## CELE_F18C12.3 (Serum response factor-binding protein 1), Caenorhabditis elegans

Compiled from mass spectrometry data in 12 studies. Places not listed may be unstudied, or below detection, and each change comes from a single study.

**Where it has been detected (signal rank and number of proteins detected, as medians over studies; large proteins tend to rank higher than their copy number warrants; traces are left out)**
- young adult: rank 1300 of 5400 (1 study)
- gonad: rank 1100 of 2500 (1 study)
- whole organism: rank 2000 of 4800 (2 studies, 1800 to 2100)
- whole animal: rank 2200 of 5000 (3 studies, 1800 to 2200)
- whole body: rank 3000 of 5100 (3 studies, 2500 to 3100)

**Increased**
- ncl-1 RNAi vs control RNAi at adult day 2, in whole adult Caenorhabditis elegans worms fed E. coli HT115: 1.7× (n=5)
- ncl-1 RNAi vs control RNAi at adult day 6, in whole adult Caenorhabditis elegans worms fed E. coli HT115: 1.8× (n=5)

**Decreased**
- daf-2(e1370) vs wild type, both at day 15 of adulthood, in whole adult C. elegans worms: quantified only in WT day 15 (n=4)
- tif-1A RNAi vs control RNAi at adult day 12, in whole adult Caenorhabditis elegans worms fed E. coli HT115: 2.1× (n=5)

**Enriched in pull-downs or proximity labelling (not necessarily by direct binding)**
- unmodified C RNA bait vs beads only, in streptavidin bead pull-downs from gravid adult Caenorhabditis elegans lysate: quantified only in unmodified C (n=3)

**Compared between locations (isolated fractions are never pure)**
- gonad vs intestine, tissue pooled from five worms, in Caenorhabditis elegans: 19× higher (n=4)